Starch binding domain 1 (STBD1) in Chlorocebus sabaeus

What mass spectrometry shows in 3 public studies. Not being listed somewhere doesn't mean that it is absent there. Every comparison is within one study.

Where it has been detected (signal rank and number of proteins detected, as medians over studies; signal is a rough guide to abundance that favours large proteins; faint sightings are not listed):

- Vero E6 cells; #2100 of 5100 (2 studies, 1900 to 2300)
- Vero E6 cells (Chlorocebus sabaeus with Severe acute respiratory syndrome coronavirus 2); #2200 of 5200 (2 studies, 2100 to 2200)
- COS-7 cells; #4700 of 7900 (1 study)